**Macaca mulatta GABRB2 Gamma-aminobutyric acid receptor subunit beta-2**

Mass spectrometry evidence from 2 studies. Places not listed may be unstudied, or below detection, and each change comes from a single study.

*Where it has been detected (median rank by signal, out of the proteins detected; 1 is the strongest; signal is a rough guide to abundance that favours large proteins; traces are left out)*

frontal pole | no. 1000 of 6000 (1 study)
supramarginal gyrus | no. 1100 of 6200 (1 study)
superior temporal gyrus | no. 1400 of 6000 (1 study)
entorhinal cortex | no. 810 of 1300 (1 study)
primary visual cortex | no. 810 of 1200 (1 study)